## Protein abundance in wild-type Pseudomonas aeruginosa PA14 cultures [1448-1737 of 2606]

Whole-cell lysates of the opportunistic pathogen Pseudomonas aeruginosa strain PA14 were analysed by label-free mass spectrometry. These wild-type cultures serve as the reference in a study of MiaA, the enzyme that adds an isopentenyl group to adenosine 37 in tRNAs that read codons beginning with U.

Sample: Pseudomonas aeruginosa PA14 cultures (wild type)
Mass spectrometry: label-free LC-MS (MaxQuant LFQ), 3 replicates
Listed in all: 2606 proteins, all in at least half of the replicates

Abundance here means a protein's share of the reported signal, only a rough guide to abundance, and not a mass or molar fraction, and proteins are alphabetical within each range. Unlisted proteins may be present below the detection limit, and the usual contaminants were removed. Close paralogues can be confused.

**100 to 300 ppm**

| gene or accession | description |
| --- | --- |
| apaH | Bis(5'-nucleosyl)-tetraphosphatase, symmetrical |
| atpE | ATP synthase subunit c |
| dsdA | Probable D-serine dehydratase |
| hflD | High frequency lysogenization protein HflD homolog |
| leuC | 3-isopropylmalate dehydratase large subunit |
| lgt | Phosphatidylglycerol--prolipoprotein diacylglyceryl transferase |
| lnt | Apolipoprotein N-acyltransferase |
| murI | Glutamate racemase |
| nrdR | Transcriptional repressor NrdR |
| PA14_01830 | Adenine deaminase |
| PA14_04040 | DUF2059 domain-containing protein |
| PA14_04640 | Putative SAM-dependent methyltransferase |
| PA14_04810 | Aldehyde dehydrogenase |
| PA14_05160 | Pyridoxal phosphate homeostasis protein |
| PA14_05180 |  |
| PA14_05190 |  |
| PA14_05300 | Putative tonB domain protein |
| PA14_05400 | protein-glutamate methylesterase |
| PA14_05950 |  |
| PA14_06130 | Virginiamycin B lyase |
| PA14_06190 |  |
| PA14_06330 |  |
| PA14_06450 |  |
| PA14_06460 | Putative hydrolase |
| PA14_07430 | Peptidase M60 domain-containing protein |
| PA14_07530 |  |
| PA14_07870 | Putative binding protein component of ABC transporter |
| PA14_07930 |  |
| PA14_08500 | Putative integral membrane protein |
| PA14_09160 |  |
| PA14_09690 | Putative two-component response regulator |
| PA14_11190 |  |
| PA14_11680 | Probable two-component regulator |
| PA14_11970 | Putative 3-methyladenine DNA glycosylase |
| PA14_12360 | DUF1820 family protein |
| PA14_13010 | Methionine ABC transporter substrate-binding protein |
| PA14_13110 | Probable medium-chain acyl-CoA ligase |
| PA14_13420 | Inhibitor of vertebrate lysozyme |
| PA14_13500 | Putative D-isomer specific 2-hydroxyacid dehydroge |
| PA14_13510 | Putative transcriptional regulator, LysR family |
| PA14_14750 |  |
| PA14_15770 | NGG1p interacting factor NIF3 |
| PA14_16320 |  |
| PA14_16610 | Putative lipoprotein |
| PA14_17120 |  |
| PA14_17370 |  |
| PA14_18610 |  |
| PA14_19370 |  |
| PA14_19450 | UPF0502 protein PA14_19450 |
| PA14_21640 | Putative oxidoreductase, short chain dehydrogenase/reductase |
| PA14_21900 | Putative HAD-superfamily hydrolase |
| PA14_22650 | Putative ABC-type uncharacterized transport system |
| PA14_23290 |  |
| PA14_23410 |  |
| PA14_23840 |  |
| PA14_24370 | Alpha/beta hydrolase |
| PA14_24730 | Deoxyguanosinetriphosphate triphosphohydrolase-like protein |
| PA14_25710 |  |
| PA14_25760 |  |
| PA14_27130 |  |
| PA14_27230 | Putative transcriptional regulator, MarR family |
| PA14_27360 | Enoyl-CoA hydratase EchA19 |
| PA14_30160 |  |
| PA14_30290 |  |
| PA14_30320 |  |
| PA14_30730 | Lipoprotein |
| PA14_31800 | Putative sodium:alanine symporter |
| PA14_32830 | Teneurin-like YD-shell domain-containing protein |
| PA14_33780 | Putative transmembrane sensor |
| PA14_36000 |  |
| PA14_36560 | DUF3509 domain-containing protein |
| PA14_38140 | Putative glutamine synthetase |
| PA14_38570 | Putative sigma-54 dependent transcriptional regulator |
| PA14_39070 | Peptidase inhibitor I78 family protein |
| PA14_39350 |  |
| PA14_40070 | Putative glutathione S-transferase |
| PA14_41160 | ABC-type dipeptide transporter |
| PA14_41680 | Putative phosphoenolpyruvate synthase regulatory protein |
| PA14_41690 | Retropepsin-like aspartic endopeptidase domain-containing protein |
| PA14_42340 |  |
| PA14_42470 |  |
| PA14_44980 | Putative transcriptional regulator, TetR family |
| PA14_45280 |  |
| PA14_45290 |  |
| PA14_45640 |  |
| PA14_46120 |  |
| PA14_48040 |  |
| PA14_49480 | ABC transporter domain-containing protein |
| PA14_50140 |  |
| PA14_50590 | Probable heat shock protein (Hsp90 family) |
| PA14_50810 | Probable outer membrane protein |
| PA14_51220 | Probable glycosyl transferase |
| PA14_51520 |  |
| PA14_51730 |  |
| PA14_52150 |  |
| PA14_54490 | HDOD domain-containing protein |
| PA14_54510 | Probable two-component response regulator |
| PA14_55400 | Filamentous haemagglutinin FhaB/tRNA nuclease CdiA-like TPS domain-containing protein |
| PA14_56000 |  |
| PA14_56720 | Probable dehydrogenase |
| PA14_58220 | Putative carboxymuconolactone decarboxylase |
| PA14_58320 | histidine kinase |
| PA14_58760 |  |
| PA14_59130 | TIGR03761 family integrating conjugative element protein |
| PA14_60860 |  |
| PA14_61080 |  |
| PA14_61680 |  |
| PA14_61850 |  |
| PA14_63150 |  |
| PA14_64190 |  |
| PA14_64390 |  |
| PA14_65560 |  |
| PA14_66270 |  |
| PA14_66340 |  |
| PA14_66800 | Gamma-butyrobetaine hydroxylase-like N-terminal domain-containing protein |
| PA14_67510 |  |
| PA14_67680 |  |
| PA14_68300 |  |
| PA14_68370 |  |
| PA14_68630 |  |
| PA14_69480 |  |
| PA14_70100 | Putative Glycine/D-amino acid oxidase |
| PA14_70400 | DUF4870 domain-containing protein |
| PA14_70430 |  |
| PA14_70550 | Putative epimerase |
| PA14_70580 | Putative signal transduction protein |
| PA14_70800 |  |
| PA14_72340 |  |
| PA14_72390 |  |
| PA14_72810 | Putative acyl-CoA thioester hydrolase |
| PA14_73350 |  |
| pyrC | Dihydroorotase |
| rlmE | Ribosomal RNA large subunit methyltransferase E |
| rsmC | Ribosomal RNA small subunit methyltransferase C |
| smpB | SsrA-binding protein |
| tsaC | Threonylcarbamoyl-AMP synthase |
| xseA | Exodeoxyribonuclease 7 large subunit |

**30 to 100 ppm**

| gene or accession | description |
| --- | --- |
| betI | HTH-type transcriptional regulator BetI |
| bioB | Biotin synthase |
| dppA2 | Di/tripeptide-binding protein 2 |
| hemA | Glutamyl-tRNA reductase |
| hemH | Ferrochelatase |
| ispD | 2-C-methyl-D-erythritol 4-phosphate cytidylyltransferase |
| ispH | 4-hydroxy-3-methylbut-2-enyl diphosphate reductase |
| lap | Aminopeptidase |
| lolB | Outer-membrane lipoprotein LolB |
| lpxB | Lipid-A-disaccharide synthase |
| moaC | Cyclic pyranopterin monophosphate synthase |
| mtnD | Acireductone dioxygenase |
| PA14_00510 | Putative hemagglutinin |
| PA14_01540 | Lipoprotein |
| PA14_01970 | Putative RND efflux transporter |
| PA14_02060 | Putative outer membrane protein |
| PA14_03190 | DUF2875 domain-containing protein |
| PA14_03320 | Phosphoribosyl transferase-like protein |
| PA14_05450 | Ribosomal RNA small subunit methyltransferase E |
| PA14_05600 | Bifunctional (P)ppGpp synthetase/guanosine-3',5'-bis(Diphosphate) 3'-pyrophosphohydrolase |
| PA14_06120 | Putative glutathione S-transferase |
| PA14_06250 | Putative acetyltransferase, GNAT family |
| PA14_06340 |  |
| PA14_06640 | 3-methylmercaptopropionyl-CoA dehydrogenase |
| PA14_07040 |  |
| PA14_07600 |  |
| PA14_07860 |  |
| PA14_08440 | Putative short chain alcohol dehydrogenase |
| PA14_09230 |  |
| PA14_09320 |  |
| PA14_11370 | Putative lipoprotein |
| PA14_11650 | FecR protein domain-containing protein |
| PA14_11830 | Probable transcriptional regulator |
| PA14_12570 | Probable AsnC-family transcriptional regulator |
| PA14_13680 | Putative short-chain dehydrogenase |
| PA14_14100 |  |
| PA14_16500 |  |
| PA14_16560 | Putative lipoprotein |
| PA14_16620 | Putative phophatase |
| PA14_16670 |  |
| PA14_16680 | Pilin assembly protein |
| PA14_16710 |  |
| PA14_16740 | Putative carboxyvinyl-carboxyphosphonate phosphorylmutase |
| PA14_17470 |  |
| PA14_17520 |  |
| PA14_18010 |  |
| PA14_18180 | Putative Antibiotic biosynthesis monooxygenase |
| PA14_18630 |  |
| PA14_19610 | SMc04008-like domain-containing protein |
| PA14_19730 | Putative oxidoreductase, short-chain dehydrogenase/reductase family |
| PA14_22660 | ABC-type transporter, periplasmic component |
| PA14_23720 | Putative translation initiation inhibitor |
| PA14_23730 | Putative transcriptional regulator lysR family |
| PA14_24150 | CN hydrolase domain-containing protein |
| PA14_24580 | HTH cro/C1-type domain-containing protein |
| PA14_24590 | Uncharacterized protein |
| PA14_24665 | THUMP domain-containing protein |
| PA14_24675 | S-adenosylmethionine-dependent methyltransferase domain-containing protein |
| PA14_25000 |  |
| PA14_25550 |  |
| PA14_25580 |  |
| PA14_25610 |  |
| PA14_25770 |  |
| PA14_25830 | DUF1285 domain-containing protein |
| PA14_25990 | Putative mMagnesium chelatase, subunit ChlI |
| PA14_26910 |  |
| PA14_26960 | Putative acyl-CoA thioesterase |
| PA14_27070 | Putative membrane protein |
| PA14_28280 | Putative phenazine biosynthesis protein, PhzF family |
| PA14_29330 | Uncharacterized protein |
| PA14_29860 |  |
| PA14_30410 |  |
| PA14_30430 | Thiosulfate sulfurtransferase |
| PA14_30830 | Putative two-component response regulator |
| PA14_35300 | Gluconate 2-dehydrogenase subunit 3 family protein |
| PA14_35760 | N-acetyltransferase domain-containing protein |
| PA14_37210 | Putative hydro-lyase PA14_37210 |
| PA14_39130 |  |
| PA14_39320 |  |
| PA14_39390 | Ribosomal protein S6 modification enzyme |
| PA14_39440 | Cytochrome c domain-containing protein |
| PA14_39970 |  |
| PA14_41650 |  |
| PA14_42180 | Glutamine amidotransferase domain-containing protein |
| PA14_42980 | Putative ClpA/B-type protease |
| PA14_43350 |  |
| PA14_43620 |  |
| PA14_44440 |  |
| PA14_45510 | Putative CheW domain protein |
| PA14_45680 |  |
| PA14_45800 |  |
| PA14_46220 |  |
| PA14_48200 | Enoyl-CoA hydratase EchA19 |
| PA14_49350 | tRNA threonylcarbamoyladenosine dehydratase |
| PA14_49440 | Probable two-component response regulator |
| PA14_50280 |  |
| PA14_50450 |  |
| PA14_50630 | Lipoprotein |
| PA14_50660 |  |
| PA14_51350 |  |
| PA14_52280 | Uncharacterized protein |
| PA14_52430 |  |
| PA14_52930 | Probable transcriptional regulator |
| PA14_53490 | Phospholipid/glycerol acyltransferase domain-containing protein |
| PA14_53840 | DUF3509 domain-containing protein |
| PA14_53850 | Probable oxidoreductase |
| PA14_54150 |  |
| PA14_54540 | Tripartite tricarboxylate transporter substrate binding protein |
| PA14_54930 | Putative non-ribosomal peptide synthetase |
| PA14_55660 |  |
| PA14_56420 | Putative membrane protein |
| PA14_56900 |  |
| PA14_57740 | GTP cyclohydrolase 1 type 2 homolog |
| PA14_57870 | Intermembrane phospholipid transport system permease protein MlaE |
| PA14_57980 | Putative phosphoryl carrier protein |
| PA14_58100 |  |
| PA14_58820 | FAD/FMN-containing dehydrogenase |
| PA14_60990 |  |
| PA14_61590 | Putative sugar nucleotide epimerase |
| PA14_62260 | Cyclic nucleotide-binding domain-containing protein |
| PA14_63470 | Putative methyltransferase |
| PA14_63530 |  |
| PA14_63580 |  |
| PA14_64450 |  |
| PA14_64490 | Rho termination factor-like N-terminal domain-containing protein |
| PA14_66010 | Putative oxidoreductase |
| PA14_66240 |  |
| PA14_66570 |  |
| PA14_66820 |  |
| PA14_66910 |  |
| PA14_67030 | Putative amino acid ABC transporter, ATP-binding protein |
| PA14_67420 |  |
| PA14_67860 | Putative ABC-type amino acid transporter |
| PA14_69050 | EVE domain-containing protein |
| PA14_69330 | Small-conductance mechanosensitive channel |
| PA14_69780 | YjbQ family protein |
| PA14_69850 |  |
| PA14_69950 | Putative acetyl-CoA hydrolase/transferase |
| PA14_70350 | Putative thioesterase |
| PA14_70560 | Putative transcriptional regulator, LysR family |
| PA14_71000 | Putative lycine betaine/L-proline ABC transporter, ATP-binding subunit |
| PA14_71030 | Putative glycine betaine/L-proline ABC transporter, periplasmic component |
| PA14_72700 | Putative N-formylglutamate amidohydrolase |
| queC | 7-cyano-7-deazaguanine synthase |
| rlmH | Ribosomal RNA large subunit methyltransferase H |
| surE | 5'-nucleotidase SurE |
| tpiA | Triosephosphate isomerase |
| trhO | tRNA uridine(34) hydroxylase |
| trmA | tRNA/tmRNA (uracil-C(5))-methyltransferase |
| trmB | tRNA (guanine-N(7)-)-methyltransferase |
| trpC | Indole-3-glycerol phosphate synthase |
| truD | tRNA pseudouridine synthase D |
| tsaD | tRNA N6-adenosine threonylcarbamoyltransferase |